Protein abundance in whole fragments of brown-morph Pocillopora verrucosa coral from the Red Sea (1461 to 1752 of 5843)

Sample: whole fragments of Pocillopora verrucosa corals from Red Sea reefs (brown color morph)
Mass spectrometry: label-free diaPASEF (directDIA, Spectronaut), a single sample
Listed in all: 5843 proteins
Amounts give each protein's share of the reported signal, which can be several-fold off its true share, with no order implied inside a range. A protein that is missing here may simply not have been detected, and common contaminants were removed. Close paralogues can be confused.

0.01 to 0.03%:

| gene or accession | protein |
| --- | --- |
| Pver_g10000.t1 | Transcription and mRNA export factor ENY2 (Enhancer of yellow 2 transcription factor homolog) |
| Pver_g10002.t1 | Proteasome subunit alpha type-7 (EC 3.4.25.1) |
| Pver_g10004.t1 | Macrophage scavenger receptor types I and II (Macrophage acetylated LDL receptor I and II) (CD antigen CD204) |
| Pver_g10021.t1 |  |
| Pver_g10054.t1 | Plasma kallikrein (EC 3.4.21.34) (Fletcher factor) (Kininogenin) (Plasma prekallikrein) |
| Pver_g1012.t1 | Folate receptor beta (FR-beta) (Folate receptor 2) (Folate receptor, fetal/placental) (Placental folate-binding protein) (FBP) |
| Pver_g10219.t1 | Vinculin (Metavinculin) |
| Pver_g10473.t1 | Proteasome subunit beta type-7 (EC 3.4.25.1) (Macropain chain Z) (Multicatalytic endopeptidase complex chain Z) (Proteasome subunit Z) |
| Pver_g10504.t1 |  |
| Pver_g10579.t1 |  |
| Pver_g10609.t2 | Nuclear migration protein nudC (Nuclear distribution protein C homolog) (c15) |
| Pver_g10709.t1 | FAS-associated factor 1 (hFAF1) (UBX domain-containing protein 12) (UBX domain-containing protein 3A) |
| Pver_g10721.t1 | Phosphoglucomutase-1 (PGM 1) (EC 5.4.2.2) (Glucose phosphomutase 1) |
| Pver_g1073.t1 | Metalloproteinase inhibitor 2 (Tissue inhibitor of metalloproteinases 2) (TIMP-2) |
| Pver_g10789.t1 | Stress-induced-phosphoprotein 1 (STI1) (Hsc70/Hsp90-organizing protein) (Hop) |
| Pver_g10913.t1 | Periodic tryptophan protein 1 homolog |
| Pver_g10927.t1 |  |
| Pver_g1094.t3 | A disintegrin and metalloproteinase with thrombospondin motifs 18 (ADAM-TS 18) (ADAM-TS18) (ADAMTS-18) (EC 3.4.24.-) |
| Pver_g10985.t1 | Cation-dependent mannose-6-phosphate receptor (CD Man-6-P receptor) (CD-MPR) (46 kDa mannose 6-phosphate receptor) (MPR 46) |
| Pver_g11076.t1 | Zinc finger protein-like 1 homolog |
| Pver_g11132.t1 | AbfB domain-containing protein |
| Pver_g11168.t1 | Insoluble matrix shell protein 1 (IMSP1) |
| Pver_g11194.t1 | Mitochondrial import receptor subunit TOM40 homolog (Translocase of outer membrane 40 kDa subunit homolog) |
| Pver_g11264.t1 | uncharacterized protein LOC106153767 |
| Pver_g11328.t2 | Arylsulfatase B (ASB) (EC 3.1.6.12) (N-acetylgalactosamine-4-sulfatase) (G4S) |
| Pver_g11448.t1 | ADP-ribosylation factor 1-like 2 (ADP-ribosylation factor-related protein 1.2) |
| Pver_g11463.t1 | Nascent polypeptide-associated complex subunit alpha (NAC-alpha) (Alpha-NAC) |
| Pver_g11579.t1 | Nuclease EXOG, mitochondrial (EC 3.1.30.-) (Endonuclease G-like 1) (Endo G-like 1) |
| Pver_g11611.t1 | FHA domain-containing protein |
| Pver_g11617.t1 | Nuclear migration protein nudC (Nuclear distribution protein C homolog) (Silica-induced gene 92 protein) (SIG-92) |
| Pver_g1167.t1 | Hydantoin utilization protein A |
| Pver_g11687.t1 | GFP-like fluorescent chromoprotein amFP486 |
| Pver_g11727.t2 | 60S ribosomal protein L7 |
| Pver_g11897.t1 | Uncharacterized protein |
| Pver_g12139.t1 | 14-3-3 protein gamma (Protein kinase C inhibitor protein 1) (KCIP-1) |
| Pver_g12141.t1 | Serine hydroxymethyltransferase, mitochondrial (SHMT) (EC 2.1.2.1) (Glycine hydroxymethyltransferase) (Serine methylase) |
| Pver_g12165.t2 | Tyrosine--tRNA ligase, cytoplasmic (EC 6.1.1.1) (Tyrosyl-tRNA synthetase) (TyrRS) |
| Pver_g12217.t1 | CD63 antigen (CD antigen CD63) |
| Pver_g12239.t1 | Polyubiquitin |
| Pver_g12308.t1 | Probable aminopeptidase NPEPL1 (EC 3.4.11.-) (Aminopeptidase-like 1) |
| Pver_g12408.t2 | Aminoacylase-1 (ACY-1) (EC 3.5.1.14) (N-acyl-L-amino-acid amidohydrolase) |
| Pver_g12442.t1 | Small cysteine-rich protein 1 (Amil-SCRiP1) (SCRiP1) |
| Pver_g12605.t1 | Tyrosine-protein kinase Fyn (EC 2.7.10.2) (Proto-oncogene c-Fyn) (p59-Fyn) |
| Pver_g12655.t1 |  |
| Pver_g12970.t1 | Lysine--tRNA ligase (EC 2.7.7.-) (EC 6.1.1.6) (Lysyl-tRNA synthetase) (LysRS) |
| Pver_g1311.t1 |  |
| Pver_g13181.t1 | 26S proteasome regulatory subunit 10B (26S proteasome AAA-ATPase subunit RPT4) (Proteasome 26S subunit ATPase 6) (Proteasome subunit p42) |
| Pver_g13380.t1 | Protein Hook homolog 3 (h-hook3) (hHK3) |
| Pver_g1351.t1 | Nucleolar protein 58 (Nucleolar protein 5) |
| Pver_g13699.t1 | Protein l(2)37Cc |
| Pver_g13709.t1 | Hemicentin-1 (Fibulin-6) (FIBL-6) |
| Pver_g13786.t1 | Phosphoserine aminotransferase (PSAT) (EC 2.6.1.52) (Endometrial progesterone-induced protein) (EPIP) (Phosphohydroxythreonine aminotransferase) |
| Pver_g13808.t1 | Pancreatic triacylglycerol lipase (PL) (PTL) (Pancreatic lipase) (EC 3.1.1.3) |
| Pver_g13856.t1 | 40S ribosomal protein SA |
| Pver_g13877.t1 | VPS35 endosomal protein sorting factor-like (Esophageal cancer-associated protein) |
| Pver_g13920.t1 | Tudor domain-containing protein 1 |
| Pver_g14015.t1 | Desert hedgehog protein A |
| Pver_g14141.t1 | Succinate--CoA ligase |
| Pver_g14147.t1 | ZP domain-containing protein |
| Pver_g14359.t1 | Golgi SNAP receptor complex member 1 (28 kDa Golgi SNARE protein) (28 kDa cis-Golgi SNARE p28) |
| Pver_g14399.t1 | 3-hydroxyisobutyrate dehydrogenase, mitochondrial (HIBADH) (EC 1.1.1.31) |
| Pver_g1444.t1 | Filamin-C (FLN-C) (ABP-280-like protein) (ABP-L) (Actin-binding-like protein) (Filamin-2) (Gamma-filamin) |
| Pver_g14465.t1 | ADAMTS-like protein 4 (ADAMTSL-4) (Thrombospondin repeat-containing protein 1) |
| Pver_g14502.t1 | Myoferlin (Fer-1-like protein 3) |
| Pver_g14534.t1 | Delta-like protein A (DeltaA) |
| Pver_g14618.t1 | Cilia- and flagella-associated protein 298 (Protein kurly homolog) |
| Pver_g14648.t1_g14650.t1 | Uncharacterized protein |
| Pver_g14691.t2 | Nodal modulator 3 (pM5 protein 3) |
| Pver_g14877.t1 | 40S ribosomal protein S8 |
| Pver_g14933.t1 |  |
| Pver_g15018.t1 | Serrate RNA effector molecule homolog (Arsenite-resistance protein 2) |
| Pver_g15026.t1 | Cytochrome b-c1 complex subunit 7 (Complex III subunit 7) (Complex III subunit VII) (QP-C) (Ubiquinol-cytochrome c reductase complex 14 kDa protein) |
| Pver_g15052.t2 | Early endosome antigen 1 |
| Pver_g15053.t2 | Putative G-protein coupled receptor 112 |
| Pver_g15408.t1 | Kinesin heavy chain isoform 5C (Kinesin heavy chain neuron-specific 2) |
| Pver_g15416.t1 | Uncharacterized skeletal organic matrix protein 3 (Uncharacterized SOMP-3) |
| Pver_g15478.t1 | Nuclear transcription factor Y subunit gamma (CAAT box DNA-binding protein subunit C) (Nuclear transcription factor Y subunit C) (NF-YC) |
| Pver_g15480.t1 | High choriolytic enzyme 2 (EC 3.4.24.67) (Choriolysin H 2) (HCE21) (Hatching enzyme zinc-protease subunit HCE 2) |
| Pver_g15497.t1 | Glutaredoxin 3 |
| Pver_g15527.t1 | Transcriptional coactivator YAP1 (Yes-associated protein 1) (Protein yorkie homolog) (Yes-associated protein YAP65 homolog) |
| Pver_g15562.t1 |  |
| Pver_g15579.t1 | UDP-N-acetylhexosamine pyrophosphorylase-like protein 1 (EC 2.7.7.-) |
| Pver_g15580.t1 | UDP-N-acetylhexosamine pyrophosphorylase-like protein 1 (EC 2.7.7.-) |
| Pver_g15655.t1 | Transforming protein RhoA (EC 3.6.5.2) |
| Pver_g15727.t1 | Tudor domain-containing protein 3 |
| Pver_g15777.t2 | Sushi, von Willebrand factor type A, EGF and pentraxin domain-containing protein 1 |
| Pver_g15821.t1 | Neutrophil cytosol factor 2 (NCF-2) (67 kDa neutrophil oxidase factor) (NADPH oxidase activator 2) (Neutrophil NADPH oxidase factor 2) (p67-phox) |
| Pver_g15844.t1 |  |
| Pver_g15888.t2 | Hepatic lectin |
| Pver_g16032.t2 | Ubiquitin-like modifier-activating enzyme 1 (EC 6.2.1.45) (Ubiquitin-activating enzyme E1) |
| Pver_g161.t1 | NADH dehydrogenase [ubiquinone] iron-sulfur protein 5 (Complex I-15 kDa) (CI-15 kDa) (NADH-ubiquinone oxidoreductase 15 kDa subunit) |
| Pver_g16123.t1 | Transmembrane protein Tmp21 (21 kDa transmembrane-trafficking protein) (Integral membrane protein p23) (p24 family protein delta-1) (p24delta1) |
| Pver_g16131.t1 | CUB and sushi domain-containing protein 3 (CUB and sushi multiple domains protein 3) |
| Pver_g16141.t1 |  |
| Pver_g16144.t1 | 2-oxoglutarate dehydrogenase, mitochondrial (EC 1.2.4.2) (2-oxoglutarate dehydrogenase complex component E1) (OGDC-E1) (Alpha-ketoglutarate dehydrogenase) |
| Pver_g16176.t1 | Dermatopontin (Tyrosine-rich acidic matrix protein) (TRAMP) |
| Pver_g16281.t1 | ATPase family AAA domain-containing protein 3 |
| Pver_g16383.t1 | Death domain-containing protein |
| Pver_g16456.t1 | AP-3 complex subunit mu-1 (AP-3 adaptor complex mu3A subunit) (Adaptor-related protein complex 3 subunit mu-1) (Mu-adaptin 3A) (Mu3A-adaptin) |
| Pver_g16544.t1 | Peflin (PEF protein with a long N-terminal hydrophobic domain) (Penta-EF hand domain-containing protein 1) |
| Pver_g16550.t1 | Adaptin ear-binding coat-associated protein 2 (NECAP-2) |
| Pver_g16580.t1 | Hemagglutinin/amebocyte aggregation factor (18K-LAF) |
| Pver_g16666.t1 | Caspase-7 (CASP-7) (EC 3.4.22.60) (Apoptotic protease Mch-3) (Cysteine protease LICE2) |
| Pver_g16677.t1 | Splicing factor U2AF 65 kDa subunit (U2 auxiliary factor 65 kDa subunit) (hU2AF(65)) (hU2AF65) (U2 snRNP auxiliary factor large subunit) |
| Pver_g16820.t1 | ADP-ribosylation factor-like protein 3 |
| Pver_g17033.t1 | Glutathione S-transferase (EC 2.5.1.18) (GST class-sigma) (Major allergen Bla g 5) (allergen Bla g 5) |
| Pver_g17079.t1 | Receptor-type tyrosine-protein phosphatase delta (Protein-tyrosine phosphatase delta) (R-PTP-delta) (EC 3.1.3.48) |
| Pver_g1713.t1 | Melanoma-associated antigen E1 (Alpha-dystrobrevin-associated MAGE Protein) (DAMAGE) (Hepatocellular carcinoma-associated protein 1) (MAGE-E1 antigen) |
| Pver_g17168.t1 | D-inositol 3-phosphate glycosyltransferase |
| Pver_g17229.t1 | Tripartite motif-containing protein 3 (Brain-expressed RING finger protein) (RING finger protein 22) (RING finger protein 97) |
| Pver_g1724.t1 | FYVE, RhoGEF and PH domain-containing protein 6 (Zinc finger FYVE domain-containing protein 24) |
| Pver_g17250.t1 | Golgi-associated plant pathogenesis-related protein 1 (GAPR-1) (Golgi-associated PR-1 protein) (Glioma pathogenesis-related protein 2) (GliPR 2) |
| Pver_g17400.t2 | Ankyrin-2 (ANK-2) (Ankyrin-B) (Brain ankyrin) |
| Pver_g17437.t1 | Aggrecan core protein |
| Pver_g17443.t1 | Dual adapter for phosphotyrosine and 3-phosphotyrosine and 3-phosphoinositide (mDAPP1) (B lymphocyte adapter protein Bam32) (B-cell adapter molecule of 32 kDa) |
| Pver_g17498.t1 | Queuine tRNA-ribosyltransferase accessory subunit 2 (Queuine tRNA-ribosyltransferase domain-containing protein 1) |
| Pver_g17564.t1 | ZP domain-containing protein |
| Pver_g17589.t1 | Down syndrome cell adhesion molecule homolog |
| Pver_g18063.t2 | Uncharacterized protein |
| Pver_g18150.t1 | Uncharacterized protein |
| Pver_g18236.t2 | Charged multivesicular body protein 6 (Chromatin-modifying protein 6) |
| Pver_g18288.t2 | Serine/threonine-protein kinase 10 (EC 2.7.11.1) (Lymphocyte-oriented kinase) |
| Pver_g18373.t1 | Retinal rod rhodopsin-sensitive cGMP 3',5'-cyclic phosphodiesterase subunit delta (GMP-PDE delta) |
| Pver_g18523.t1 | Laminin subunit alpha (Laminin A chain) |
| Pver_g18531.t1 | Acid phosphatase type 7 (EC 3.1.3.2) (Purple acid phosphatase long form) |
| Pver_g1873.t1 |  |
| Pver_g1874.t1 | Osteopetrosis-associated transmembrane protein 1 (Chloride channel 7 beta subunit) (Grey-lethal protein) |
| Pver_g1910.t1 | tRNA3(Ser)-specific nuclease WapA (EC 3.1.-.-) (Cell wall-associated protein) (RNase WapA) (Toxin WapA) |
| Pver_g19100.t1 | Receptor-type tyrosine-protein phosphatase F (EC 3.1.3.48) |
| Pver_g1922.t3 | Argininosuccinate lyase (ASAL) (EC 4.3.2.1) (Arginosuccinase) |
| Pver_g19220.t1 | RuvB-like 1 (EC 3.6.4.12) (49 kDa TATA box-binding protein-interacting protein) (49 kDa TBP-interacting protein) (DNA helicase p50) (Pontin 52) (TIP49a) |
| Pver_g19234.t1 |  |
| Pver_g1956.t2 | Arylsulfatase B (ASB) (EC 3.1.6.12) (N-acetylgalactosamine-4-sulfatase) (G4S) |
| Pver_g19700.t1 | Proto-oncogene tyrosine-protein kinase receptor Ret (EC 2.7.10.1) |
| Pver_g1985.t1 | Uncharacterized protein |
| Pver_g208.t1 | Oxysterol-binding protein 1 |
| Pver_g2114.t1.1.5de5c988 | Uncharacterized protein |
| Pver_g21165.t1 | Uncharacterized protein |
| Pver_g213.t1 |  |
| Pver_g2169.t3 | INO80 complex subunit D |
| Pver_g2184.t1 | Protein sidekick-2 |
| Pver_g22.t1 | Gamma-interferon-inducible lysosomal thiol reductase (EC 1.8.-.-) |
| Pver_g2253.t1 |  |
| Pver_g22752.t1 | Acylpyruvase FAHD1, mitochondrial (EC 3.7.1.5) (Fumarylacetoacetate hydrolase domain-containing protein 1) |
| Pver_g22930.t1 | Glutamine--tRNA ligase (EC 6.1.1.18) (Glutaminyl-tRNA synthetase) (GlnRS) |
| Pver_g23069.t1 | Uromodulin (Tamm-Horsfall urinary glycoprotein) (THP) |
| Pver_g23119.t1 | Uncharacterized protein |
| Pver_g2313.t1 | Mitogen-activated protein kinase kinase kinase ANP1 (EC 2.7.11.25) (Arabidopsis NPK1-related kinase 1) |
| Pver_g23812.t1 |  |
| Pver_g2383.t1 | Mucin-like protein |
| Pver_g2386.t1 | Serum paraoxonase/arylesterase 1 (PON 1) (EC 3.1.1.2) (EC 3.1.1.81) (EC 3.1.8.1) (Aromatic esterase 1) (A-esterase 1) (K-45) (Serum aryldialkylphosphatase 1) |
| Pver_g24838.t1 | Uncharacterized protein |
| Pver_g250.t1 | Transcription elongation factor A protein 1 (Transcription elongation factor S-II protein 1) |
| Pver_g2515.t1 | Alpha-crystallin B chain (Alpha(B)-crystallin) |
| Pver_g25585.t2 | Golgi-associated plant pathogenesis-related protein 1 (GAPR-1) (Golgi-associated PR-1 protein) (Glioma pathogenesis-related protein 2) (GliPR 2) |
| Pver_g25645.t1 | Atlastin-2 (EC 3.6.5.-) (ADP-ribosylation factor-like protein 6-interacting protein 2) (ARL-6-interacting protein 2) (Aip-2) |
| Pver_g25914.t1 | KH homology domain-containing protein 4 (Brings lots of money 7) (Pre-mRNA splicing factor protein khdc4) |
| Pver_g25924.t1 | Cytochrome P450 20A1 (EC 1.14.-.-) |
| Pver_g26101.t1 | Centrosomal protein of 135 kDa (Cep135) |
| Pver_g26110.t1 |  |
| Pver_g26115.t2 | Rho GTPase-activating protein 21 (Rho GTPase-activating protein 10) (Rho-type GTPase-activating protein 21) |
| Pver_g26287.t2 |  |
| Pver_g26546.t2 | 2-acylglycerol O-acyltransferase 2-A (EC 2.3.1.22) (Acyl-CoA:monoacylglycerol acyltransferase 2-A) (MGAT2-A) (Monoacylglycerol O-acyltransferase 2-A) |
| Pver_g26709.t1 | Reverse transcriptase domain-containing protein |
| Pver_g26746.t1 | Translocase of chloroplast 34 |
| Pver_g2725.t2 | Transducin-like enhancer protein 1 (E(Sp1) homolog) (Enhancer of split groucho-like protein 1) (ESG1) |
| Pver_g2733.t1 | Perilipin related protein |
| Pver_g2857.t1 | Coatomer subunit alpha (Alpha-coat protein) (Alpha-COP) (HEP-COP) (HEPCOP) |
| Pver_g3033.t1 | Uncharacterized protein |
| Pver_g3101.t1 | Ras-related protein Rab-8A |
| Pver_g3106.t1 | Paraplegin (EC 3.4.24.-) (Cell matrix adhesion regulator) (Spastic paraplegia 7 protein) |
| Pver_g3163.t1 | Reticulocyte-binding protein 2-like a |
| Pver_g3165.t1 | Epidermal growth factor receptor substrate 15 (Protein Eps15) (Protein AF-1p) |
| Pver_g3209.t1 | Otoancorin |
| Pver_g3254.t1 | Mesencephalic astrocyte-derived neurotrophic factor homolog (MANF/CDNF-like protein) |
| Pver_g3370.t1 | Neuropilin-2 (Vascular endothelial cell growth factor 165 receptor 2) |
| Pver_g3389.t1 | Forkhead box protein O (dFOXO) (Protein FKHR) |
| Pver_g3437.t2 | LINE-1 retrotransposable element ORF2 protein (ORF2p) (Long interspersed element-1) (L1) (Retrovirus-related Pol polyprotein LINE-1) |
| Pver_g3497.t1 | Uncharacterized protein |
| Pver_g3746.t1 | Heat shock 70 kDa protein A |
| Pver_g3758.t1.1.5de5c9b6 | ES1 protein homolog, mitochondrial |
| Pver_g3864.t1 | Lysosomal alpha-mannosidase (Laman) (EC 3.2.1.24) (Lysosomal acid alpha-mannosidase) (Mannosidase alpha class 2B member 1) (Mannosidase alpha-B) |
| Pver_g3901.t1 | Limbic system-associated membrane protein (CHLAMP G19-isoform) (E19S) |
| Pver_g3924.t1 | Mucin-like protein |
| Pver_g3929.t1 | CD63 antigen (CD antigen CD63) |
| Pver_g3952.t1 |  |
| Pver_g4005.t1 | Proteasome subunit alpha type-2 (EC 3.4.25.1) (Macropain subunit C3) (Multicatalytic endopeptidase complex subunit C3) (xC3) (Proteasome component C3) |
| Pver_g4028.t1 | Ras-related protein Ral-A |
| Pver_g4055.t1 | Bromodomain adjacent to zinc finger domain protein 2A (Transcription termination factor I-interacting protein 5) (TTF-I-interacting protein 5) (Tip5) (hWALp3) |
| Pver_g4065.t1 | Elongation factor 1-beta (EF-1-beta) |
| Pver_g41.t1 |  |
| Pver_g4125.t1 | VPS10 domain-containing receptor SorCS2 |
| Pver_g4195.t1 | MICOS complex subunit MIC13 |
| Pver_g4237.t1 | 3-hydroxyanthranilate 3,4-dioxygenase (EC 1.13.11.6) (3-hydroxyanthranilate oxygenase) (3-HAO) (3-hydroxyanthranilic acid dioxygenase) (HAD) |
| Pver_g4248.t3 | NAD(P)-specific glutamate dehydrogenase (NAD(P)-GDH) (EC 1.4.1.3) (NAD(P)H-dependent glutamate dehydrogenase) |
| Pver_g4277.t1 | E3 ubiquitin-protein ligase SH3RF3 (EC 2.3.2.27) (Plenty of SH3s 2) (SH3 domain-containing RING finger protein 3) (SH3 multiple domains protein 4) |
| Pver_g4294.t1 | Ubiquitin recognition factor in ER-associated degradation protein 1 (Ubiquitin fusion degradation protein 1) (UB fusion protein 1) |
| Pver_g4327.t1 | Tyrosine-protein phosphatase Lar (EC 3.1.3.48) (Protein-tyrosine-phosphate phosphohydrolase) (dLAR) |
| Pver_g4348.t1 | Cell growth-regulating nucleolar protein |
| Pver_g4420.t1 | GTP-binding protein Rheb (Ras homolog enriched in brain) |
| Pver_g4654.t2 | DNA damage checkpoint protein rad24 |
| Pver_g4672.t1 |  |
| Pver_g4695.t1 | Interferon-induced protein 44-like |
| Pver_g4755.t1 | 26S proteasome non-ATPase regulatory subunit 2 |
| Pver_g4870.t1 | Coatomer subunit zeta-1 (Zeta-1-coat protein) (Zeta-1 COP) |
| Pver_g4935.t1 | Neurogenic locus notch homolog protein 1 (Notch 1) |
| Pver_g5032.t1 | Collagen alpha-1(XXI) chain |
| Pver_g5054.t1 | Homeobox protein PKNOX2 (Homeobox protein PREP-2) (PBX/knotted homeobox 2) |
| Pver_g5084.t1 | Obelin (OBL) |
| Pver_g5185.t1 | Fibronectin type 3 and ankyrin repeat domains 1 protein (Germ cell-specific gene 1 protein) (GSG1) |
| Pver_g5202.t1 | Phospholipid-transporting ATPase ID (EC 7.6.2.1) (ATPase class I type 8B member 2) (P4-ATPase flippase complex alpha subunit ATP8B2) |
| Pver_g5238.t1 | GrpE protein homolog 1, mitochondrial (Mt-GrpE#1) |
| Pver_g5509.t1 | Microtubule-actin cross-linking factor 1 (Actin cross-linking family 7) |
| Pver_g5529.t1 | Coronin-1B |
| Pver_g5563.t1 |  |
| Pver_g562.t1 | Arachidonate 5-lipoxygenase (5-LO) (5-lipoxygenase) (EC 1.13.11.34) |
| Pver_g582.t1 | Oxidoreductase HTATIP2 (EC 1.1.1.-) |
| Pver_g5891.t1 | CAD protein |
| Pver_g5919.t1 | Short-chain collagen C4 |
| Pver_g6015.t1 | Transcription factor SOX-9 |
| Pver_g6125.t1 | Small EDRK-rich factor 2 (Gastric cancer-related protein VRG107) (Protein 4F5-related) (4F5rel) (h4F5rel) |
| Pver_g6345.t1.1.5de5c9fb | RAC family serine/threonine-protein kinase homolog (EC 2.7.11.1) |
| Pver_g6361.t1 | Succinate--CoA ligase |
| Pver_g6411.t2 | Patatin-like phospholipase domain-containing protein 7 (EC 3.1.1.-) (Neuropathy target esterase-related esterase) (NRE) (NTE-related esterase) |
| Pver_g6511.t2 | Aconitate hydratase, mitochondrial (Aconitase) (EC 4.2.1.3) (Citrate hydro-lyase) |
| Pver_g6561.t1 | S-methylmethionine--homocysteine S-methyltransferase BHMT2 (SMM-hcy methyltransferase) (EC 2.1.1.10) (Betaine--homocysteine S-methyltransferase 2) |
| Pver_g66.t1 | Beta-parvin |
| Pver_g6625.t1 | Probable inactive purple acid phosphatase 9 |
| Pver_g6626.t1 | Probable inactive purple acid phosphatase 2 |
| Pver_g6787.t2 | Tetratricopeptide repeat protein 28 (TPR repeat protein 28) (TPR repeat-containing big gene cloned at Keio) |
| Pver_g6815.t1 | Monocarboxylate transporter 2 (MCT 2) (Solute carrier family 16 member 7) |
| Pver_g6850.t1 | Exportin-2 (Exp2) (Cellular apoptosis susceptibility protein) (Chromosome segregation 1-like protein) (Importin-alpha re-exporter) |
| Pver_g6851.t1 | Coadhesin |
| Pver_g6862.t1 | Receptor-type tyrosine-protein phosphatase delta (Protein-tyrosine phosphatase delta) (R-PTP-delta) (EC 3.1.3.48) |
| Pver_g6895.t1 |  |
| Pver_g6935.t1 | Oncoprotein-induced transcript 3 protein (Liver-specific zona pellucida domain-containing protein) |
| Pver_g6978.t1 | Uncharacterized protein |
| Pver_g6991.t1 |  |
| Pver_g7027.t1 | Wiskott-Aldrich syndrome protein family member 3 (WASP family protein member 3) (Protein WAVE-3) (Verprolin homology domain-containing protein 3) |
| Pver_g7225.t1 | Vacuolar protein sorting-associated protein 4A (EC 3.6.4.6) |
| Pver_g7240.t1 | Allene oxide synthase-lipoxygenase protein |
| Pver_g7274.t1 | Dystroglycan (Dystrophin-associated glycoprotein 1) |
| Pver_g7322.t1 | Cubilin (Intrinsic factor-cobalamin receptor) |
| Pver_g7364.t1 | NodB homology domain-containing protein |
| Pver_g7432.t1 | Dual serine/threonine and tyrosine protein kinase (EC 2.7.12.1) (Dusty protein kinase) (Dusty PK) (Receptor-interacting serine/threonine-protein kinase 5) |
| Pver_g7440.t1 |  |
| Pver_g7463.t1 | FZ domain-containing protein |
| Pver_g7465.t1 | Uncharacterized protein |
| Pver_g7508.t1 | Collagen triple helix repeat-containing protein 1 |
| Pver_g7517.t1 | Protein-glutamine gamma-glutamyltransferase K (EC 2.3.2.13) (Epidermal TGase) (Transglutaminase K) (TG(K)) (TGK) (TGase K) (Transglutaminase-1) (TGase-1) |
| Pver_g7576.t1 | Malate synthase (EC 2.3.3.9) |
| Pver_g765.t1 | Uncharacterized protein |
| Pver_g7696.t2 | Coiled-coil domain-containing protein 22 homolog |
| Pver_g7703.t2 | Dedicator of cytokinesis protein 1 (180 kDa protein downstream of CRK) (DOCK180) |
| Pver_g7748.t1 | Mediator of RNA polymerase II transcription subunit 22 (Mediator complex subunit 22) (Surfeit locus protein 5) |
| Pver_g7763.t1 | RNA-binding motif, single-stranded-interacting protein 2 (Suppressor of CDC2 with RNA-binding motif 3) |
| Pver_g7919.t1 |  |
| Pver_g7922.t1 | Hemicentin-2 |
| Pver_g7967.t1 | Fumarylacetoacetate hydrolase domain-containing protein 2 (EC 3.-.-.-) |
| Pver_g7989.t2 | Protein DD3-3 |
| Pver_g8030.t1 | GTP-binding protein SAR1b |
| Pver_g8064.t1 | Pyridoxine-5'-phosphate oxidase (EC 1.4.3.5) (Pyridoxamine-phosphate oxidase) |
| Pver_g8070.t3 | GTP-binding protein A |
| Pver_g8264.t1 | Uncharacterized protein |
| Pver_g8387.t1 | Pyrroline-5-carboxylate reductase 3 (P5C reductase 3) (P5CR 3) (EC 1.5.1.2) (Pyrroline-5-carboxylate reductase-like protein) |
| Pver_g8416.t1 | RNA-binding protein Musashi homolog 1 (Musashi-1) |
| Pver_g8610.t1 |  |
| Pver_g8633.t1 | Uncharacterized protein |
| Pver_g864.t1 | ATP synthase subunit delta, mitochondrial (ATP synthase F1 subunit delta) (F-ATPase delta subunit) |
| Pver_g8685.t1 | Uncharacterized protein |
| Pver_g8859.t1 | Putative universal stress protein SERP1273 |
| Pver_g9110.t1 | Parafibromin (Cell division cycle protein 73 homolog) |
| Pver_g9129.t1 | Copine-3 (Copine III) |
| Pver_g9170.t1 | C-type lectin domain family 4 member A (C-type lectin superfamily member 6) (Dendritic cell immunoreceptor) (CD antigen CD367) |
| Pver_g9228.t1 | Serine/threonine-protein phosphatase 2A catalytic subunit beta isoform (PP2A-beta) (EC 3.1.3.16) |
| Pver_g9263.t1 | Nematocyst expressed protein 6 (NEP-6) (EC 3.4.24.-) (Astacin-like metalloprotease toxin) |
| Pver_g94.t1 | Nicalin-1 (Nicastrin-like protein 1) |
| Pver_g9425.t1 | Disabled homolog 2 (Adaptor molecule disabled-2) (Differentially expressed in ovarian carcinoma 2) (DOC-2) (Mitogen-responsive phosphoprotein) |
| Pver_g949.t2 |  |
| Pver_g9539.t1 | Ataxin-1 (Spinocerebellar ataxia type 1 protein) |
| Pver_g9577.t2 | Nucleoside diphosphate kinase 7 (NDK 7) (NDP kinase 7) (EC 2.7.4.6) (nm23-R7) |
| Pver_g9718.t1 | Tubulin alpha-1D chain |
| Pver_g9779.t1 | U1 small nuclear ribonucleoprotein 70 kDa (U1 snRNP 70 kDa) (U1-70K) (snRNP70) |
| Pver_g9844.t2 | E3 ubiquitin-protein ligase MIB2 (EC 2.3.2.27) (Mind bomb homolog 2) (RBSC-skeletrophin/dystrophin-like polypeptide) (RING-type E3 ubiquitin transferase MIB2) |
| Pver_g9858.t1 | Coiled-coil domain-containing protein 93 |
| Pver_g986.t1 | Fibrillin-1 |
| Pver_g9979.t1 | Chloride intracellular channel protein 1 |
| Pver_novel_model_100_5de57afd | Bursicon (Bursicon subunit alpha) (Single-chain bursicon) |
| Pver_novel_model_270_5de57afd | Thioredoxin reductase 1, cytoplasmic (TR) (EC 1.8.1.9) (Thioredoxin reductase TR1) |
| Pver_novel_model_279_5de57afd | Uncharacterized protein K02A2.6 |
| Pver_novel_model_696_5de57afd | Dynactin subunit 6 |
| Pver_split_gene_g2601-g2601.t1-m121 | Phosphoinositide 3-kinase adapter protein 1 (B-cell adapter for phosphoinositide 3-kinase) (B-cell phosphoinositide 3-kinase adapter protein 1) |